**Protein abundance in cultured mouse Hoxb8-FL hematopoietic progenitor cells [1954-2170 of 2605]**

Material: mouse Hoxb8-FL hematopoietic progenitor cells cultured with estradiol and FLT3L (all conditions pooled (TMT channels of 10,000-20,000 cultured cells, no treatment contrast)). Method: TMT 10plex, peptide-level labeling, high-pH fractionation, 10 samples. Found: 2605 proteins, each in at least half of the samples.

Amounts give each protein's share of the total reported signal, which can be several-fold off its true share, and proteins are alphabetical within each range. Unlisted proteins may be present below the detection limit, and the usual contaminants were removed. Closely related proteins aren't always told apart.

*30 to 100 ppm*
• Abr
• Acox3
• Adi1
• Akap1
• Ankfy1
• Ankrd44
• Ap1s1
• Ap3d1
• Ap3s1
• Arhgap25
• Arl2
• Arrb1
• Asl
• Asrgl1
• Atxn10
• Atxn2
• Bag4
• Bckdha
• Bid
• Brix1
• Card9
• Casc3
• Casp7
• Cc2d1b
• Ccdc86
• Ccdc9
• Ccnh
• Cd151
• Cd37
• Cdc73
• Cdk2
• Cetn2
• Cfp
• Cip2a
• Clpx
• Clybl
• Cope
• Cops8
• Cox15
• Cpne1
• Cpsf3
• Cpt2
• Creb1
• Cst3
• Cstb
• Ctr9
• Ctsb
• Cwf19l1
• Dars2
• Dcaf13
• Ddx20
• Ddx27
• Ddx47
• Dhrs4
• Dhx8
• Dus3l
• Ebf1
• Ecm1
• Eef1a2
• Eef1akmt1
• Ehd1
• Eif2b5
• Elp3
• Emc1
• Endod1
• Eps15
• Erlin1
• Ethe1
• Etv6
• Exosc6
• Fam50a
• Fes
• Galnt2
• Gar1
• Gba1
• Gdi1
• Gemin5
• Gfm2
• Git2
• Gnas
• Gnl2
• Gns
• Gorasp2
• Gtpbp1
• Gys1
• Hspbp1
• Idi1
• Igfbp2
• Ilkap
• Inpp5d
• Ints7
• Ipo7
• Kifc1
• Kyat3
• Lamc1
• Lamtor5
• Larp4b
• Lmna
• Man2a1
• Mepce
• Mphosph10
• Mrpl28
• Mrpl37
• Mrpl46
• Mrps21
• Mrps28
• Mrps5
• Mst1
• Msto1
• Mthfd2
• Mtx2
• Myo18a
• Myo9b
• Nae1
• Ncam1
• Ndufa6
• Nek9
• Nfu1
• Nle1
• Nom1
• Nop14
• Nop9
• Npepps
• Nt5dc1
• Nudcd1
• Nup58
• Nup62
• Nup88
• Osbp
• Parn
• Parvg
• Pcid2
• Pclaf
• Pclo
• Pcyt2
• Pdcd10
• Picalm
• Plcb2
• Plin3
• Plscr3
• Pml
• Ppp1cc
• Prkar2a
• Prpsap1
• Prpsap2
• Prrc2a
• Prtn3
• Psmb5
• Psme3ip1
• Ptgr2
• Ptpn11
• Ptpre
• Pum1
• Q9D937 Uncharacterized protein C11orf98 homolog
• Qrich1
• Rab8b
• Rabgap1
• Rasa3
• Rbms3
• Rgs18
• Ric8a
• Rprd1b
• Rprd2
• Rtf2
• Runx3
• Sde2
• Sdf2l1
• Sfswap
• Sh3gl1
• Shc1
• Sigirr
• Slc38a10
• Smim12
• Snrpc
• Snx12
• Sp1
• Srsf5
• Stk10
• Syne1
• Tbcd
• Tbce
• Tbl1xr1
• Thoc1
• Thumpd3
• Tiprl
• Tmem205
• Tmx4
• Topbp1
• Trim25
• Trmt2a
• Tsg101
• Ttc1
• Ttc27
• Tuba1a
• Ube2e1
• Ube2k
• Ube3a
• Ubp1
• Ubr4
• Uck2
• Ufd1
• Ufl1
• Unc45a
• Uqcr10
• Utp14a
• Vps18
• Vps26c
• Vwa8
• Wdhd1
• Wdr26
• Wdr46
• Wdr48
• Wdr74
• Wipf1
• Zfr
• Zmym4
• Znf830